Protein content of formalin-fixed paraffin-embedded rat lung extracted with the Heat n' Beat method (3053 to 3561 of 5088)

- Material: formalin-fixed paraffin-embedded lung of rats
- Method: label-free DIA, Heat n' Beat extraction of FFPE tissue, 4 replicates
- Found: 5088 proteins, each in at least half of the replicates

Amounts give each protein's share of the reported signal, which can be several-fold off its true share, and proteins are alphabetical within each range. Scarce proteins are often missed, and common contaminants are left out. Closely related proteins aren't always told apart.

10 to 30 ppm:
- Abcf2 ATP binding cassette subfamily F member 2
- Abhd16a Phosphatidylserine lipase ABHD16A
- Abi3bp ABI family member 3 binding protein
- Abraxas2 Abraxas 2, BRISC complex subunit
- Acad11 Acyl-CoA dehydrogenase family member 11
- Acad8 Isobutyryl-CoA dehydrogenase, mitochondrial
- Acbd3
- Acp2 Lysosomal acid phosphatase
- Acsl3 Fatty acid CoA ligase Acsl3
- Adamts17 ADAM metallopeptidase with thrombospondin type 1 motif, 17
- Afap1l1 Actin filament-associated protein 1-like 1
- Afap1l2 Actin filament-associated protein 1-like 2
- Agk Acylglycerol kinase, mitochondrial
- Ahcyl2 Adenosylhomocysteinase-like 2
- Aldh18a1 Delta-1-pyrroline-5-carboxylate synthase
- Aldh1l1 Cytosolic 10-formyltetrahydrofolate dehydrogenase
- Alox12 Polyunsaturated fatty acid lipoxygenase ALOX12
- Ampd2 AMP deaminase 2
- Ankrd28 Serine/threonine-protein phosphatase 6 regulatory ankyrin repeat subunit A
- Ankrd44 Ankyrin repeat domain 44
- Ano10 Anoctamin
- Ano6
- Aox1 Aldehyde oxidase 1
- Aox3 Aldehyde oxidase 3
- Apip Methylthioribulose-1-phosphate dehydratase
- Appl2 DCC-interacting protein 13-beta
- Arfgap3 ADP-ribosylation factor GTPase-activating protein 3
- Arhgap24 Rho GTPase-activating protein 24
- Arhgap27 Rho GTPase-activating protein 27
- Arhgap29 Rho GTPase-activating protein 29
- Arhgef17 Rho guanine nucleotide exchange factor 17
- Arid2 AT-rich interactive domain-containing protein 2
- Arih1 RBR-type E3 ubiquitin transferase
- Arl15 ADP-ribosylation factor like GTPase 15
- Arl8a ADP-ribosylation factor like GTPase 8A
- Armc10 Armadillo repeat-containing protein 10
- Arpp19 cAMP-regulated phosphoprotein 19
- Arsa Arylsulfatase A
- Aspa Aspartoacylase
- Aspscr1 ASPSCR1 tether for SLC2A4, UBX domain containing
- Atad3a ATPase family AAA domain-containing protein 3A
- Atg2b Autophagy related 2B
- Atg7 Ubiquitin-like modifier-activating enzyme ATG7
- Atp5mg ATP synthase F(0) complex subunit g, mitochondrial
- Aup1 Lipid droplet-regulating VLDL assembly factor AUP1
- Avil Advillin
- Bag3
- Baz1b Tyrosine-protein kinase BAZ1B
- Bdh2 Dehydrogenase/reductase SDR family member 6
- Bloc1s2 Biogenesis of lysosome-related organelles complex-1 subunit 2
- Bloc1s3 Biogenesis of lysosome-related organelles complex 1 subunit 3
- Bmp2k BMP-2 inducible kinase
- Bmpr2 receptor protein serine/threonine kinase
- Bud31 Protein BUD31 homolog
- C1qb Complement C1q subcomponent subunit B
- C6 Complement component C6
- Camk1 Calcium/calmodulin-dependent protein kinase type 1
- Camlg Guided entry of tail-anchored proteins factor CAMLG
- Capza3 F-actin-capping protein subunit alpha-3
- Carm1 Histone-arginine methyltransferase CARM1
- Cask Peripheral plasma membrane protein CASK
- Caskin2 Caskin-2
- Casp6 Caspase-6
- Casp7 Caspase 7
- Cc2d1a Coiled-coil and C2 domain-containing protein 1A
- Ccdc6 Coiled-coil domain containing 6
- Ccdc91 Coiled-coil domain containing 91
- Ccz1 CCZ1 homolog, vacuolar protein trafficking and biogenesis associated
- Cd2bp2 CD2 antigen cytoplasmic tail-binding protein 2
- Cd38 ADP-ribosyl cyclase/cyclic ADP-ribose hydrolase 1
- Cdc42ep2 Cdc42 effector protein 2
- Cdh2 Cadherin-2
- Cdk6 cyclin-dependent kinase
- Cdkn2aip CDKN2A interacting protein
- Cdkn2c Cyclin-dependent kinase 4 inhibitor C
- Cemip2 hyaluronoglucosaminidase
- Cep192
- Cers2 Ceramide synthase 2
- Cfd Complement factor D
- Cggbp1 CGG triplet repeat binding protein 1
- Chchd6 MICOS complex subunit Mic25
- Chdh Choline dehydrogenase, mitochondrial
- Chid1 Chitinase domain-containing protein 1
- Chmp2a Charged multivesicular body protein 2A
- Chmp6 Charged multivesicular body protein 6
- Chordc1 Cysteine and histidine-rich domain-containing protein 1
- Ciao1 Probable cytosolic iron-sulfur protein assembly protein CIAO1
- Ciao2a
- Ciao2b Cytosolic iron-sulfur assembly component 2B
- Clasp2 Cytoplasmic linker associated protein 2
- Clec3b
- Cnot3 CCR4-NOT transcription complex, subunit 3
- Cnp 2',3'-cyclic-nucleotide 3'-phosphodiesterase
- Cog2 Conserved oligomeric Golgi complex subunit 2
- Cog4 Conserved oligomeric Golgi complex subunit 4
- Cog7 Conserved oligomeric Golgi complex subunit 7
- Cog8
- Col4a6 Collagen type IV alpha 6 chain
- Commd5 COMM domain-containing protein 5
- Commd6 COMM domain-containing protein 6
- Commd7 COMM domain containing 7
- Coq8a Atypical kinase COQ8A, mitochondrial
- Coro2b Coronin
- Cox7a2l Cytochrome c oxidase subunit 7A2-like, mitochondrial
- Cpox Oxygen-dependent coproporphyrinogen-III oxidase, mitochondrial
- Cpsf2 Cleavage and polyadenylation specificity factor subunit 2
- Cpsf7 Cleavage and polyadenylation specificity factor subunit 7
- Crnkl1 Crooked neck-like protein 1
- Crocc Ciliary rootlet coiled-coil, rootletin
- Crocc2 Ciliary rootlet coiled-coil, rootletin family member 2
- Crybg3 Crystallin beta-gamma domain containing 3
- Csnk2a2 Casein kinase II subunit alpha
- Ctnnbl1 Beta-catenin-like protein 1
- Cutc Copper homeostasis protein cutC homolog
- Cwc15 Spliceosome-associated protein CWC15 homolog
- Cyp2a3 Cytochrome P450 2A3
- Dcaf8 DDB1- and CUL4-associated factor 8
- Dcakd Dephospho-CoA kinase domain-containing protein
- Dctn5
- Dcun1d1
- Ddc Aromatic-L-amino-acid decarboxylase
- Ddrgk1 DDRGK domain-containing protein 1
- Derpc Decreased expression in renal and prostate cancer protein
- Dhrs1 Dehydrogenase/reductase 1
- Dhtkd1 2-oxoadipate dehydrogenase complex component E1
- Dhx58 RNA helicase
- Diaph2 Diaphanous-related formin 2
- Dis3 DIS3 homolog, exosome endoribonuclease and 3'-5' exoribonuclease
- Dlgap4 Disks large-associated protein 4
- Dnah17 Dynein axonemal heavy chain 17
- Dnajb6
- Dnajc1 DnaJ heat shock protein family (Hsp40) member C1
- Dock4 Dedicator of cytokinesis protein 4
- Dock5 Dedicator of cytokinesis 5
- Dpyd Dihydropyrimidine dehydrogenase [NADP(+)]
- Drg2 Developmentally-regulated GTP-binding protein 2
- Dtx3l E3 ubiquitin-protein ligase
- Dut Deoxyuridine 5'-triphosphate nucleotidohydrolase
- Dynlt1 Dynein light chain Tctex-type 1
- Efr3a EFR3 homolog A
- Eif2b3 Translation initiation factor eIF2B subunit gamma
- Eif2b4 Translation initiation factor eIF2B subunit delta
- Eipr1 EARP and GARP complex-interacting protein 1
- Elapor1 Endosome-lysosome associated apoptosis and autophagy regulator 1
- Emc7 Endoplasmic reticulum membrane protein complex subunit 7
- Ensa Alpha-endosulfine
- ENSRNOG00000065952
- ENSRNOG00000068816 Large ribosomal subunit protein mL50
- ENSRNOG00000069878 Uncharacterized protein
- Epb41l1 Erythrocyte membrane protein band 4.1-like 1
- Epn2 Epsin 2
- Eps8 Epidermal growth factor receptor kinase substrate 8
- Erlin1 Erlin-1
- Exoc7 Exocyst complex component 7
- Exosc7 Ribosomal RNA-processing protein 42
- Exosc8 Ribosomal RNA-processing protein 43
- F10 Coagulation factor X
- Fam107b Protein FAM107B
- Fam3c Protein FAM3C
- Fam91a1 Fam91a1 protein
- Fblim1 Filamin-binding LIM protein 1
- Fbp2 Fructose-1,6-bisphosphatase isozyme 2
- Fbxl20
- Fbxo7 F-box only protein 7
- Fcn2 Ficolin-2
- Fdxr NADPH:adrenodoxin oxidoreductase, mitochondrial
- Fech Ferrochelatase
- Fggy FGGY carbohydrate kinase domain containing
- Fip1l1 Pre-mRNA 3'-end-processing factor FIP1
- Fkbp11 peptidylprolyl isomerase
- Fmnl3 Formin-like 3
- Frg1
- Gabpa GA-binding protein alpha chain
- Gak Cyclin-G-associated kinase
- Galc Galactocerebrosidase
- Gca Grancalcin
- Ggh Gamma-glutamyl hydrolase
- Gid8
- Gigyf2 GRB10 interacting GYF protein 2
- Gipc1 PDZ domain-containing protein GIPC1
- Gk Glycerol kinase
- Glg1 Golgi apparatus protein 1
- Glrx Glutaredoxin-1
- Glrx5 Glutaredoxin-related protein 5, mitochondrial
- Gnb4 Guanine nucleotide-binding protein subunit beta-4
- Gnl3 Guanine nucleotide-binding protein-like 3
- Golph3 Golgi phosphoprotein 3
- Gopc Golgi-associated PDZ and coiled-coil motif-containing protein
- Grk2 Beta-adrenergic receptor kinase 1
- Gsta6 Glutathione S-transferase A6
- Gstk1 Glutathione S-transferase kappa 1
- Gtf2b Transcription initiation factor IIB
- Gtpbp1 GTP-binding protein 1
- Gykl1 glycerol kinase
- Hdac6 Protein deacetylase HDAC6
- Hdhd2 Haloacid dehalogenase-like hydrolase domain-containing protein 2
- Hdhd3
- Heph Hephaestin
- Hibch 3-hydroxyisobutyryl-CoA hydrolase, mitochondrial
- Hm13 MCTS family member 2
- Hmcn1 Hemicentin 1
- Hmgcs1 Hydroxymethylglutaryl-CoA synthase, cytoplasmic
- Hmox1 Heme oxygenase 1
- Hmox2 Heme oxygenase 2
- Hrc Histidine rich calcium binding protein
- Hspa14 Heat shock 70 kDa protein 14
- Htatsf1 17S U2 SnRNP complex component HTATSF1
- Htra2 Serine protease HTRA2, mitochondrial
- Hypk
- Ifi35
- Igbp1 Immunoglobulin-binding protein 1
- Ikbkg NF-kappa-B essential modulator
- Il6st Interleukin-6 receptor subunit beta
- Ilvbl 2-hydroxyacyl-CoA lyase 2
- Irag2 Inositol 1,4,5-triphosphate receptor associated 2
- Isca2 Iron-sulfur cluster assembly 2
- Islr Immunoglobulin superfamily containing leucine-rich repeat protein
- Isoc2a Isochorismatase domain containing 2A
- Isy1 Pre-mRNA-splicing factor ISY1 homolog
- Itga7 Integrin subunit alpha 7
- Itga9 Integrin subunit alpha 9
- Itgam Integrin subunit alpha D
- Itgax Integrin subunit alpha X
- Itpr3 Inositol 1,4,5-trisphosphate-gated calcium channel ITPR3
- Itsn2 Intersectin 2
- Jpt1 Jupiter microtubule associated homolog 1
- Jpt2 Jupiter microtubule associated homolog 2
- Kdm1a
- Kif1a Kinesin-like protein KIF1A
- Kif3b Kinesin-like protein
- Klc4 Kinesin light chain 4
- Kpna1 Importin subunit alpha-5
- Kpna2 Importin subunit alpha
- Lactb2 Endoribonuclease LACTB2
- Lamtor2 Late endosomal/lysosomal adaptor, MAPK and MTOR activator 2
- Lclat1
- Lemd3 Inner nuclear membrane protein Man1
- Lig3 DNA ligase
- Limd1 LIM domain-containing protein 1
- Lipa Lysosomal acid lipase/cholesteryl ester hydrolase
- Lmf2 Lipase maturation factor 2
- LOC102548506
- Lrch3 Leucine rich repeats and calponin homology domain containing 3
- Lrrc40 Leucine rich repeat containing 40
- Luzp1 Leucine zipper protein 1
- Lztfl1 Leucine zipper transcription factor-like protein 1
- Magi1 Membrane-associated guanylate kinase, WW and PDZ domain-containing protein 1
- Man2a2 Alpha-mannosidase
- Manba Beta-mannosidase
- Map2 Microtubule-associated protein
- Map4k2 Mitogen-activated protein kinase kinase kinase kinase
- Mapk12 Mitogen-activated protein kinase 12
- Mapk14 Mitogen-activated protein kinase 14
- Mapk9 Mitogen-activated protein kinase 9
- Mbd3 Methyl-CpG binding domain protein 3
- Mbl2 Mannose-binding protein C
- Mcee
- Mcm4 DNA replication licensing factor MCM4
- Mcm7
- Mecr Enoyl-[acyl-carrier-protein] reductase, mitochondrial
- Memo1 Protein MEMO1
- Mettl26 Methyltransferase-like 26
- Mex3d Mex-3 RNA binding family member D
- Mfn2 Mitofusin-2
- Mien1 Migration and invasion enhancer 1
- Mindy1 Ubiquitin carboxyl-terminal hydrolase MINDY-1
- Mink1 Misshapen-like kinase 1
- Minpp1 Multiple inositol polyphosphate phosphatase 1
- Mlf2 Myeloid leukemia factor 2
- Mlycd Malonyl-CoA decarboxylase, mitochondrial
- Mnda
- Mon2 Protein MON2 homolog
- Mrpl11 Large ribosomal subunit protein uL11m
- Mrpl13 Mitochondrial ribosomal protein L13
- Mrpl19 Large ribosomal subunit protein bL19m
- Mrpl39 Large ribosomal subunit protein mL39
- Mrpl4 Large ribosomal subunit protein uL4m
- Mrpl47 Large ribosomal subunit protein uL29m
- Mrpl58 Large ribosomal subunit protein mL62
- Mrps2 Mitochondrial ribosomal protein S2
- Mrps23 Small ribosomal subunit protein mS23
- Msh6 DNA mismatch repair protein
- Mt-atp8 ATP synthase F(0) complex subunit 8
- Mtmr6 Phosphatidylinositol-3,5-bisphosphate 3-phosphatase MTMR6
- Mustn1 Musculoskeletal embryonic nuclear protein 1
- Mx1 Interferon-induced GTP-binding protein Mx1
- Myo1g Myosin IG
- Myo5c Myosin VC
- Myom3 Myomesin-3
- Naa35 N-alpha-acetyltransferase 35, NatC auxiliary subunit
- Naa50 N-alpha-acetyltransferase 50
- Ncbp2 Nuclear cap-binding protein subunit 2
- Ndnf Protein NDNF
- Ndufa12 NADH dehydrogenase [ubiquinone] 1 alpha subcomplex subunit 12
- Ndufa5 NADH dehydrogenase [ubiquinone] 1 alpha subcomplex subunit 5
- Ndufb4 NADH dehydrogenase [ubiquinone] 1 beta subcomplex subunit 4
- Ndufs7
- Nelfb Negative elongation factor complex member B
- Nemf Ribosome quality control complex subunit NEMF
- Nfs1 Cysteine desulfurase
- Nfu1
- Nhp2
- Nhsl2 NHS-like 2
- Nkx2-1 Homeobox protein Nkx-2.1
- Nme7 Nucleoside diphosphate kinase homolog 7
- Nol3 Nucleolar protein 3
- Npc1 NPC intracellular cholesterol transporter 1
- Npm3 Nucleoplasmin-3
- Nt5c 5', 3'-nucleotidase, cytosolic
- Nubp1 Cytosolic Fe-S cluster assembly factor NUBP1
- Nudcd3 NudC domain containing 3
- Nudt11 Diphosphoinositol polyphosphate phosphohydrolase 3-alpha
- Nudt19 Acyl-coenzyme A diphosphatase NUDT19
- Nup107 Nuclear pore complex protein Nup107
- Nup155 Nuclear pore complex protein Nup155
- Nup35 Nucleoporin NUP35
- Nup54 Nuclear pore complex protein Nup54
- Nup88 Nuclear pore complex protein Nup88
- Nxf1 Nuclear RNA export factor 1
- Obscn Obscurin, cytoskeletal calmodulin and titin-interacting RhoGEF
- Ociad1 OCIA domain-containing protein 1
- Osbpl6 Oxysterol-binding protein
- Otud4 ubiquitinyl hydrolase 1
- Pag1 Phosphoprotein associated with glycosphingolipid-enriched microdomains 1
- Papss1 Bifunctional 3'-phosphoadenosine 5'-phosphosulfate synthase 1
- Pard3 Partitioning defective 3 homolog
- Parp9
- Paxx PAXX, non-homologous end joining factor
- Pde12 2',5'-phosphodiesterase 12
- Pdhx Dihydrolipoamide acetyltransferase component of pyruvate dehydrogenase complex
- Pdpr Pyruvate dehydrogenase phosphatase regulatory subunit, mitochondrial
- Pds5a Sister chromatid cohesion protein PDS5 homolog A
- Pds5b Sister chromatid cohesion protein PDS5 homolog B
- Pelo Protein pelota homolog
- Pex14 Peroxisomal membrane protein PEX14
- Pex19 Peroxisomal biogenesis factor 19
- Pfkfb2 6-phosphofructo-2-kinase/fructose-2,6-bisphosphatase 2
- Pgd
- Pglyrp2 Peptidoglycan recognition protein 2
- Pgpep1 Pyroglutamyl-peptidase 1
- Phkg1 Phosphorylase b kinase gamma catalytic chain, skeletal muscle/heart isoform
- Phyhipl Phytanoyl-CoA hydroxylase-interacting protein-like
- Pi4k2a Phosphatidylinositol 4-kinase type 2-alpha
- Pi4ka Phosphatidylinositol 4-kinase alpha
- Pik3r1
- Pik3r4 Phosphoinositide 3-kinase regulatory subunit 4
- Pip4k2a Phosphatidylinositol 5-phosphate 4-kinase type-2 alpha
- Pip4p2 Type 2 phosphatidylinositol 4,5-bisphosphate 4-phosphatase
- Pla1a Phospholipase A1 member A
- Plcb1 1-phosphatidylinositol 4,5-bisphosphate phosphodiesterase beta-1
- Plcg2 1-phosphatidylinositol 4,5-bisphosphate phosphodiesterase gamma-2
- Plekha1 Pleckstrin homology domain containing A1
- Plekha5 Pleckstrin homology domain containing A5
- Plrg1 Pleiotropic regulator 1
- Pold1 DNA polymerase
- Poldip3 Polymerase delta-interacting protein 3
- Polr1c
- Polr2i DNA-directed RNA polymerase subunit
- Ppp4r1 Serine/threonine-protein phosphatase 4 regulatory subunit 1
- Ppp6c Serine/threonine-protein phosphatase 6 catalytic subunit
- Prf1 Perforin-1
- Prkca Protein kinase C alpha type
- Prp4k Serine/threonine-protein kinase PRP4 homolog
- Prpf38a Pre-mRNA-splicing factor 38B
- Prph Peripherin
- Prpsap1 Phosphoribosyl pyrophosphate synthase-associated protein 1
- Prr33 Proline rich 33
- Prrc1 Protein PRRC1
- Prune1 Exopolyphosphatase PRUNE1
- Ptgs1 Prostaglandin G/H synthase 1
- Ptprd protein-tyrosine-phosphatase
- Pycard PYD and CARD domain containing
- Pygl Glycogen phosphorylase, liver form
- Q642A4 UPF0598 protein C8orf82 homolog
- Qrich2 Glutamine rich 2
- Rabgef1 RAB guanine nucleotide exchange factor 1
- Rabggta Geranylgeranyl transferase type-2 subunit alpha
- Ralbp1 RalA-binding protein 1
- Raph1 Ras association (RalGDS/AF-6) and pleckstrin homology domains 1
- Rasa1 Ras GTPase-activating protein 1
- Rbm15 RNA-binding protein 15
- Rbm42 RNA-binding protein 42
- Rbms2 RNA binding motif, single stranded interacting protein 2
- Reck Reversion-inducing cysteine-rich protein with Kazal motifs
- Recql ATP-dependent DNA helicase Q1
- Reps1 RALBP1 associated Eps domain containing 1
- Rgl2
- Ric8a Chaperone Ric-8A
- Ripor1 Rho family-interacting cell polarization regulator 1
- Rnf123 E3 ubiquitin-protein ligase RNF123
- Rnf7
- Ro60 RNA-binding protein RO60
- Rp2 Protein XRP2
- Rpa1 Replication protein A subunit
- Rpl22l1
- Rsph9 Radial spoke head protein 9 homolog
- Samd9l Sterile alpha motif domain containing 9 like
- Sap30bp SAP30 binding protein
- Sardh Sarcosine dehydrogenase, mitochondrial
- Sart1 U4/U6.U5 tri-snRNP-associated protein 1
- Sbno1 Protein strawberry notch homolog 1
- Scaf11 SR-related CTD-associated factor 11
- Scaf4 SR-related CTD-associated factor 4
- Scamp2 Secretory carrier-associated membrane protein
- Scfd2 Sec1 family domain containing 2
- Sdc2 Syndecan-2
- Sdf2l1 Stromal cell-derived factor 2-like 1
- Sec14l2 SEC14-like protein 2
- Selenof Selenoprotein F
- Septin10 Septin-10
- Serpina10 Protein Z-dependent protease inhibitor
- Sgpl1 Sphingosine-1-phosphate lyase 1
- Sh3bp1 SH3 domain-binding protein 1
- Sh3gl2 Endophilin-A1
- Shpk
- Shroom3 Shroom family member 3
- Shroom4 Shroom family member 4
- Sil1 Nucleotide exchange factor SIL1
- Skic2
- Slc16a1 Monocarboxylate transporter 1
- Slc25a13 Electrogenic aspartate/glutamate antiporter SLC25A13, mitochondrial
- Slc25a20 Mitochondrial carnitine/acylcarnitine carrier protein
- Slc25a24 Solute carrier family 25 member 24
- Slc44a2 Choline transporter-like protein 2
- Slc4a1ap Solute carrier family 4 member 1 adaptor protein
- Slc6a14 Transporter
- Snrpc U1 small nuclear ribonucleoprotein C
- Snta1 Alpha-1-syntrophin
- Snx7 Sorting nexin 7
- Sorbs2 Sorbin and SH3 domain containing 2
- Spag4 Sperm associated antigen 4
- Sparcl1 SPARC-like protein 1
- Spata21 Spermatogenesis-associated protein 21
- Srp19 Signal recognition particle 19 kDa protein
- Srpra
- Srrm1 Serine and arginine repetitive matrix 1
- Strip1
- Stx16 Syntaxin 16
- Stx3 Syntaxin-3
- Stx5 Syntaxin-5
- Stx8 Syntaxin-8
- Sumf2
- Svip Small VCP/p97-interacting protein
- Syap1 Synapse-associated protein 1
- Tbc1d10b TBC1 domain family, member 10b
- Tbc1d23 TBC1 domain family member 23
- Tbc1d2b
- Tbl1x TBL1X/Y related 1
- Tcn2 Transcobalamin-2
- Tdrp Testis development-related protein
- Tek Angiopoietin-1 receptor
- Tex2 Testis expressed 2
- Tex33
- Thnsl2 Threonine synthase-like 2
- Thoc1 THO complex subunit 1
- Thoc6 THO complex subunit 6 homolog
- Thy1 Thy-1 membrane glycoprotein
- Timm13 Mitochondrial import inner membrane translocase subunit Tim13
- Timm44 Mitochondrial import inner membrane translocase subunit TIM44
- Timm9 Mitochondrial import inner membrane translocase subunit Tim9
- Tjp3
- Tm9sf2 Transmembrane 9 superfamily member 2
- Tmem14c Transmembrane protein 14C
- Tmem205 Transmembrane protein 205
- Tnfaip8 Tumor necrosis factor alpha-induced protein 8
- Tnpo2 Transportin 2
- Tomm20 Mitochondrial import receptor subunit TOM20 homolog
- Tomm40 Translocase of outer mitochondrial membrane 40
- Trafd1 TRAF-type zinc finger domain-containing protein 1
- Trappc1 Trafficking protein particle complex subunit 1
- Trappc11 Trafficking protein particle complex subunit 11
- Trappc8 Trafficking protein particle complex subunit 8
- Trim56 E3 ubiquitin-protein ligase TRIM56
- Trip11 Thyroid hormone receptor interactor 11
- Tsfm Elongation factor Ts, mitochondrial
- Tsga10 Testis specific 10
- Tubb4a
- Txn2 Thioredoxin, mitochondrial
- Ube2g1 Ubiquitin-conjugating enzyme E2 G1
- Ube2h Ubiquitin-conjugating enzyme E2 H
- Ube4a Ubiquitin conjugation factor E4 A
- Ubl7 Ubiquitin-like 7
- Unc119 Protein unc-119 homolog A
- Unc119b Malectin
- Use1 Vesicle transport protein USE1
- Usp25 Ubiquitin carboxyl-terminal hydrolase 25
- Usp40 ubiquitinyl hydrolase 1
- Vac14 Protein VAC14 homolog
- Vps13c Vacuolar protein sorting 13 homolog C
- Vps33a Vacuolar protein sorting-associated protein 33A
- Vps39 VPS39 subunit of HOPS complex
- Vps51 Vacuolar protein sorting-associated protein 51 homolog
- Vti1a Vesicle transport through interaction with t-SNAREs homolog 1A
- Washc2 WASH complex subunit 2
- Washc5 WASH complex subunit 5
- Wdfy1 WD repeat and FYVE domain-containing protein 1
- Wdr18 WD repeat-containing protein 18
- Wdr26 WD repeat-containing protein 26
- Wdr44 WD repeat-containing protein 44
- Wdr48 WD repeat-containing protein 48
- Xpo5 Exportin-5
- Xrcc1 DNA repair protein XRCC1
- Yif1b Protein YIF1B
- Ylpm1 YLP motif-containing protein 1
- Ythdf3
- Zc3h15 Zinc finger CCCH domain-containing protein 15
- Zfp326 DBIRD complex subunit ZNF326
- Zfpl1 Zinc finger protein-like 1
- Zpr1 Zinc finger protein ZPR1